Probable lipoprotein aminopeptidase LpqL (lpqL) in Mycobacterium tuberculosis

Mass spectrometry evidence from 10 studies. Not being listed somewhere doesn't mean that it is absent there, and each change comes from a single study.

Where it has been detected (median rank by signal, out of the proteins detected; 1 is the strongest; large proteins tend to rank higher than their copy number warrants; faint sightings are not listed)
• cultured cells | #580 of 2100 (9 studies, middle half 430 to 800)

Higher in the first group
• Mycobacterium tuberculosis H37Ra cells grown in 7H9 medium with OADC; corramycin (0.125x MIC, 5 d) vs DMSO: 1.7-fold (n=4)
• culture filtrate of Mycobacterium tuberculosis clinical isolate S169 cultures; acid stress pH 4.5 vs pH 6.5: 3.8-fold (n=3)